# Large subunit ribosomal protein L3 (CNAG_01884), Cryptococcus neoformans

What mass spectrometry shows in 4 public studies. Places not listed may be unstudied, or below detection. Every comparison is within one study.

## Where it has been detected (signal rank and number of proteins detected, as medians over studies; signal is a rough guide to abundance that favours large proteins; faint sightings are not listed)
• cultured cells [no. 49 of 2700 (3 studies, 30 to 88)]

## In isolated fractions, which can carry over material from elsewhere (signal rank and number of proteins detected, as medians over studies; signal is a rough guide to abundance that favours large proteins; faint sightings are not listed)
• cultured cells, cytoplasm [no. 92 of 820 (1 study)]

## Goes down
• Cryptococcus neoformans KN99 cells | DMEM at 37°C and 5% CO2 vs YPD at 30°C, wild type | 3-fold (n=4)